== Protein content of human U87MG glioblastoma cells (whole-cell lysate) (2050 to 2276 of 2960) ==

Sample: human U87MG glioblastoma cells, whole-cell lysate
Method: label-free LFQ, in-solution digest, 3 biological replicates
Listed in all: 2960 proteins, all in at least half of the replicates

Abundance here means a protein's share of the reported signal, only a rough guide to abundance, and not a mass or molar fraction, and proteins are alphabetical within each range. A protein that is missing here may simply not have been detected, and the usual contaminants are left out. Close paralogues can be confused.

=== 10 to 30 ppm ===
Arf-GAP with coiled-coil, ANK repeat and PH domain-containing protein 2 (ACAP2) [Q15057]
Lysosomal acid phosphatase (ACP2) [P11117]
Medium-chain acyl-CoA ligase ACSF2, mitochondrial (ACSF2) [Q96CM8]
ATPase family gene 2 protein homolog B (AFG2B) [Q9BVQ7]
Arf-GAP domain and FG repeat-containing protein 1 (AGFG1) [P52594]
Agrin (AGRN) [O00468]
Proline-rich AKT1 substrate 1 (AKT1S1) [Q96B36]
MICOS complex subunit MIC27 (APOOL) [Q6UXV4]
Armadillo repeat-containing protein 1 (ARMC1) [Q9NVT9]
Damage-control phosphatase ARMT1 (ARMT1) [Q9H993]
Tether containing UBX domain for GLUT4 (ASPSCR1) [Q9BZE9]
Sodium/potassium-transporting ATPase subunit beta-1 (ATP1B1) [P05026]
2-oxoisovalerate dehydrogenase subunit alpha, mitochondrial (BCKDHA) [P12694]
Bcl-2-associated transcription factor 1 (BCLAF1) [Q9NYF8]
Biogenesis of lysosome-related organelles complex 1 subunit 2 (BLOC1S2) [Q6QNY1]
Ribosome biogenesis protein BOP1 (BOP1) [Q14137]
Calcium/calmodulin-dependent protein kinase type II subunit gamma (CAMK2G) [Q13555]
Peripheral plasma membrane protein CASK (CASK) [O14936]
Coiled-coil domain-containing protein 43 (CCDC43) [Q96MW1]
Mitochondrial potassium channel (CCDC51) [Q96ER9]
Coiled-coil domain-containing protein 86 (CCDC86) [Q9H6F5]
CD82 antigen (CD82) [P27701]
Serine/threonine-protein kinase MRCK alpha (CDC42BPA) [Q5VT25]
Carboxymethylenebutenolidase homolog (CMBL) [Q96DG6]
2',3'-cyclic-nucleotide 3'-phosphodiesterase (CNP) [P09543]
Conserved oligomeric Golgi complex subunit 7 (COG7) [P83436]
COMM domain-containing protein 3 (COMMD3) [Q9UBI1]
2-methoxy-6-polyprenyl-1,4-benzoquinol methylase, mitochondrial (COQ5) [Q5HYK3]
Cytochrome c oxidase subunit 7A2, mitochondrial (COX7A2) [P14406]
Cytochrome c oxidase subunit 7A2-like, mitochondrial (COX7A2L) [O14548]
Cysteine-rich protein 2 (CRIP2) [P52943]
Cartilage-associated protein (CRTAP) [O75718]
Casein kinase II subunit beta (CSNK2B) [P67870]
C-terminal-binding protein 2 (CTBP2) [P56545]
Cullin-3 (CUL3) [Q13618]
Cullin-4A (CUL4A) [Q13619]
Cytochrome b5 (CYB5A) [P00167]
Disabled homolog 2 (DAB2) [P98082]
Aspartate--tRNA ligase, mitochondrial (DARS2) [Q6PI48]
Lariat debranching enzyme (DBR1) [Q9UK59]
Lipoamide acyltransferase component of branched-chain alpha-keto acid dehydrogenase complex, mitochondrial (DBT) [P11182]
Deoxycytidylate deaminase (DCTD) [P32321]
ATP-dependent RNA helicase DDX18 (DDX18) [Q9NVP1]
Probable ATP-dependent RNA helicase DDX28 (DDX28) [Q9NUL7]
ATP-dependent RNA helicase DHX29 (DHX29) [Q7Z478]
DnaJ homolog subfamily A member 3, mitochondrial (DNAJA3) [Q96EY1]
DnaJ homolog subfamily C member 2 (DNAJC2) [Q99543]
DnaJ homolog subfamily C member 9 (DNAJC9) [Q8WXX5]
Dystonin (DST) [Q03001]
Translation initiation factor eIF2B subunit gamma (EIF2B3) [Q9NR50]
Ribosomal RNA small subunit methyltransferase NEP1 (EMG1) [Q92979]
Echinoderm microtubule-associated protein-like 4 (EML4) [Q9HC35]
Endoplasmic reticulum aminopeptidase 2 (ERAP2) [Q6P179]
Erlin-1 (ERLIN1) [O75477]
Exocyst complex component 3 (EXOC3) [O60645]
Exocyst complex component 7 (EXOC7) [Q9UPT5]
Exosome complex component RRP41 (EXOSC4) [Q9NPD3]
Protein FAM98B (FAM98B) [Q52LJ0]
F-box only protein 22 (FBXO22) [Q8NEZ5]
Leucine-rich repeat transmembrane protein FLRT2 (FLRT2) [O43155]
GTPase-activating protein and VPS9 domain-containing protein 1 (GAPVD1) [Q14C86]
Glutaryl-CoA dehydrogenase, mitochondrial (GCDH) [Q92947]
GDP-L-fucose synthase (GFUS) [Q13630]
Guanine nucleotide-binding protein-like 1 (GNL1) [P36915]
Golgin subfamily A member 4 (GOLGA4) [Q13439]
Golgi membrane protein 1 (GOLM1) [Q8NBJ4]
EKC/KEOPS complex subunit GON7 (GON7) [Q9BXV9]
Glypican-1 (GPC1) [P35052]
Glypican-6 (GPC6) [Q9Y625]
Alanine aminotransferase 2 (GPT2) [Q8TD30]
Phospholipid hydroperoxide glutathione peroxidase GPX4 (GPX4) [P36969]
Growth factor receptor-bound protein 10 (GRB10) [Q13322]
Glutathione S-transferase Mu 4 (GSTM4) [Q03013]
General transcription factor II-I (GTF2I) [P78347]
General transcription factor 3C polypeptide 4 (GTF3C4) [Q9UKN8]
Glycogenin-1 (GYG1) [P46976]
Methyltransferase HEMK2 (HEMK2) [Q9Y5N5]
Protein Hook homolog 3 (HOOK3) [Q86VS8]
Heat shock protein beta-8 (HSPB8) [Q9UJY1]
Immediate early response 3-interacting protein 1 (IER3IP1) [Q9Y5U9]
Interferon-induced 35 kDa protein (IFI35) [P80217]
Interleukin-36 receptor antagonist protein (IL36RN) [Q9UBH0]
Alpha-ketoglutarate dehydrogenase component 4 (KGD4) [P82909]
Ragulator complex protein LAMTOR2 (LAMTOR2) [Q9Y2Q5]
Leucine--tRNA ligase, mitochondrial (LARS2) [Q15031]
LIM domain only protein 7 (LMO7) [Q8WWI1]
Endoplasmic reticulum junction formation protein lunapark (LNPK) [Q9C0E8]
Leupaxin (LPXN) [O60711]
Lipopolysaccharide-responsive and beige-like anchor protein (LRBA) [P50851]
Leucine-rich repeat-containing protein 15 (LRRC15) [Q8TF66]
U6 snRNA-associated Sm-like protein LSm2 (LSM2) [Q9Y333]
Cell growth-regulating nucleolar protein (LYAR) [Q9NX58]
Melanoma-associated antigen C1 (MAGEC1) [O60732]
Microtubule-associated protein RP/EB family member 2 (MAPRE2) [Q15555]
Methyl-CpG-binding domain protein 2 (MBD2) [Q9UBB5]
Transport and Golgi organization protein 1 homolog (MIA3) [Q5JRA6]
[F-actin]-monooxygenase MICAL1 (MICAL1) [Q8TDZ2]
Methylmalonyl-CoA mutase, mitochondrial (MMUT) [P22033]
Molybdenum cofactor sulfurase (MOCOS) [Q96EN8]
Mannose-6-phosphate isomerase (MPI) [P34949]
Myelin protein zero-like protein 1 (MPZL1) [O95297]
Large ribosomal subunit protein uL13m (MRPL13) [Q9BYD1]
Large ribosomal subunit protein uL23m (MRPL23) [Q16540]
Large ribosomal subunit protein uL3m (MRPL3) [P09001]
Small ribosomal subunit protein mS34 (MRPS34) [P82930]
Small ribosomal subunit protein uS5m (MRPS5) [P82675]
Exosome RNA helicase MTR4 (MTREX) [P42285]
Unconventional myosin-Id (MYO1D) [O94832]
N-alpha-acetyltransferase 50 (NAA50) [Q9GZZ1]
NADH dehydrogenase [ubiquinone] 1 alpha subcomplex assembly factor 4 (NDUFAF4) [Q9P032]
E3 ubiquitin-protein ligase NEDD4 (NEDD4) [P46934]
NFU1 iron-sulfur cluster scaffold homolog, mitochondrial (NFU1) [Q9UMS0]
Protein NipSnap homolog 2 (NIPSNAP2) [O75323]
Nucleolar complex protein 2 homolog (NOC2L) [Q9Y3T9]
Nucleolar complex protein 4 homolog (NOC4L) [Q9BVI4]
Neuropilin-2 (NRP2) [O60462]
5'-nucleotidase domain-containing protein 1 (NT5DC1) [Q5TFE4]
N-terminal Xaa-Pro-Lys N-methyltransferase 1 (NTMT1) [Q9BV86]
Acyl-coenzyme A diphosphatase NUDT19 (NUDT19) [A8MXV4]
Bis(5'-nucleosyl)-tetraphosphatase [asymmetrical] (NUDT2) [P50583]
Nuclear pore complex protein Nup88 (NUP88) [Q99567]
Oxysterol-binding protein 1 (OSBP) [P22059]
Oxysterol-binding protein-related protein 8 (OSBPL8) [Q9BZF1]
Esterase OVCA2 (OVCA2) [Q8WZ82]
Serine/threonine-protein kinase OSR1 (OXSR1) [O95747]
2',5'-phosphodiesterase 12 (PDE12) [Q6L8Q7]
Sister chromatid cohesion protein PDS5 homolog A (PDS5A) [Q29RF7]
Glycerol-3-phosphate phosphatase (PGP) [A6NDG6]
Phosphatidylinositol-binding clathrin assembly protein (PICALM) [Q13492]
GPI-anchor transamidase component PIGS (PIGS) [Q96S52]
Urokinase-type plasminogen activator (PLAU) [P00749]
1-phosphatidylinositol 4,5-bisphosphate phosphodiesterase beta-3 (PLCB3) [Q01970]
Pleckstrin homology domain-containing family O member 2 (PLEKHO2) [Q8TD55]
Phosphomevalonate kinase (PMVK) [Q15126]
DNA-directed RNA polymerase II subunit RPB1 (POLR2A) [P24928]
Serine/threonine-protein phosphatase PP1-gamma catalytic subunit (PPP1CC) [P36873]
Protein phosphatase 1 regulatory subunit 12C (PPP1R12C) [Q9BZL4]
Serine/threonine-protein phosphatase 4 catalytic subunit (PPP4C) [P60510]
Serine/threonine-protein phosphatase 6 catalytic subunit (PPP6C) [O00743]
Serine/threonine-protein phosphatase 6 regulatory subunit 1 (PPP6R1) [Q9UPN7]
Guanine nucleotide-exchange factor SEC12 (PREB) [Q9HCU5]
Serine/threonine-protein kinase PRP4 homolog (PRP4K) [Q13523]
U4/U6 small nuclear ribonucleoprotein Prp31 (PRPF31) [Q8WWY3]
PC4 and SFRS1-interacting protein (PSIP1) [O75475]
Proteasome subunit beta type-9 (PSMB9) [P28065]
Proteasome inhibitor PI31 subunit (PSMF1) [Q92530]
Receptor-type tyrosine-protein phosphatase kappa (PTPRK) [Q15262]
Pumilio homolog 1 (PUM1) [Q14671]
Nicotinate-nucleotide pyrophosphorylase [carboxylating] (QPRT) [Q15274]
Queuine tRNA-ribosyltransferase accessory subunit 2 (QTRT2) [Q9H974]
Ras-related protein Rab-21 (RAB21) [Q9UL25]
Ras-related protein Rab-27A (RAB27A) [P51159]
Ras-related protein Rab-8A (RAB8A) [P61006]
Rab GTPase-binding effector protein 2 (RABEP2) [Q9H5N1]
RNA-binding protein 4 (RBM4) [Q9BWF3]
E3 ubiquitin-protein ligase RBX1 (RBX1) [P62877]
Protein RER1 (RER1) [O15258]
Replication factor C subunit 4 (RFC4) [P35249]
Rho-related GTP-binding protein RhoG (RHOG) [P84095]
RNA-binding protein with serine-rich domain 1 (RNPS1) [Q15287]
Regulation of nuclear pre-mRNA domain-containing protein 2 (RPRD2) [Q5VT52]
Ribosomal protein S6 kinase alpha-3 (RPS6KA3) [P51812]
GTP-binding protein RAD (RRAD) [P55042]
Ribosomal RNA processing protein 1 homolog B (RRP1B) [Q14684]
Ribosomal RNA-processing protein 8 (RRP8) [O43159]
Deoxynucleoside triphosphate triphosphohydrolase SAMHD1 (SAMHD1) [Q9Y3Z3]
NAD(+) hydrolase SARM1 (SARM1) [Q6SZW1]
Saccharopine dehydrogenase-like oxidoreductase (SCCPDH) [Q8NBX0]
Selenocysteine lyase (SCLY) [Q96I15]
45 kDa calcium-binding protein (SDF4) [Q9BRK5]
Signal peptidase complex catalytic subunit SEC11A (SEC11A) [P67812]
Serpin B8 (SERPINB8) [P50452]
SHC-transforming protein 1 (SHC1) [P29353]
Solute carrier family 12 member 9 (SLC12A9) [Q9BXP2]
Excitatory amino acid transporter 1 (SLC1A3) [P43003]
Mitochondrial adenyl nucleotide antiporter SLC25A24 (SLC25A24) [Q6NUK1]
Proton-coupled zinc antiporter SLC30A1 (SLC30A1) [Q9Y6M5]
SWI/SNF-related matrix-associated actin-dependent regulator of chromatin subfamily D member 2 (SMARCD2) [Q92925]
Structural maintenance of chromosomes protein 1A (SMC1A) [Q14683]
Structural maintenance of chromosomes protein 4 (SMC4) [Q9NTJ3]
WD40 repeat-containing protein SMU1 (SMU1) [Q2TAY7]
U1 small nuclear ribonucleoprotein C (SNRPC) [P09234]
Signal peptidase complex subunit 1 (SPCS1) [Q9Y6A9]
Signal peptidase complex subunit 2 (SPCS2) [Q15005]
Cytospin-A (SPECC1L) [Q69YQ0]
Protein spinster homolog 1 (SPNS1) [Q9H2V7]
Osteopontin (SPP1) [P10451]
Signal recognition particle subunit SRP54 (SRP54) [P61011]
Signal transducing adapter molecule 2 (STAM2) [O75886]
STAM-binding protein (STAMBP) [O95630]
Syntaxin-16 (STX16) [O14662]
Syntaxin-8 (STX8) [Q9UNK0]
SURP and G-patch domain-containing protein 2 (SUGP2) [Q8IX01]
Switch-associated protein 70 (SWAP70) [Q9UH65]
Synaptojanin-2-binding protein (SYNJ2BP) [P57105]
Synaptophysin-like protein 1 (SYPL1) [Q16563]
Synaptotagmin-11 (SYT11) [Q9BT88]
TBC1 domain family member 13 (TBC1D13) [Q9NVG8]
TBC1 domain family member 9B (TBC1D9B) [Q66K14]
Tissue factor pathway inhibitor 2 (TFPI2) [P48307]
Nucleolysin TIAR (TIAL1) [Q01085]
Mitochondrial import inner membrane translocase subunit Tim23 (TIMM23/TIMM23B) [O14925]
Mitochondrial import inner membrane translocase subunit Tim8 B (TIMM8B) [Q9Y5J9]
Tight junction protein 2 (TJP2) [Q9UDY2]
Transmembrane protein 11, mitochondrial (TMEM11) [P17152]
Putative divalent cation/proton antiporter TMEM165 (TMEM165) [Q9HC07]
Transmembrane protein 192 (TMEM192) [Q8IY95]
Transmembrane protein 59 (TMEM59) [Q9BXS4]
TNFAIP3-interacting protein 1 (TNIP1) [Q15025]
Transformer-2 protein homolog alpha (TRA2A) [Q13595]
E3 ubiquitin-protein ligase TRIM56 (TRIM56) [Q9BRZ2]
Thiosulfate sulfurtransferase (TST) [Q16762]
Tetratricopeptide repeat protein 4 (TTC4) [O95801]
TELO2-interacting protein 1 homolog (TTI1) [O43156]
U2 snRNP-associated SURP motif-containing protein (U2SURP) [O15042]
Ubiquitin-associated protein 2 (UBAP2) [Q5T6F2]
UBX domain-containing protein 4 (UBXN4) [Q92575]
UBX domain-containing protein 6 (UBXN6) [Q9BZV1]
Netrin receptor UNC5B (UNC5B) [Q8IZJ1]
Cytochrome b-c1 complex subunit 8 (UQCRQ) [O14949]
U3 small nucleolar RNA-associated protein 18 homolog (UTP18) [Q9Y5J1]
Vacuolar protein sorting-associated protein 53 homolog (VPS53) [Q5VIR6]
WD repeat and FYVE domain-containing protein 1 (WDFY1) [Q8IWB7]
WD repeat-containing protein 43 (WDR43) [Q15061]
Zinc finger CCCH domain-containing protein 15 (ZC3H15) [Q8WU90]
Zinc finger CCCH-type antiviral protein 1 (ZC3HAV1) [Q7Z2W4]
Zinc finger protein-like 1 (ZFPL1) [O95159]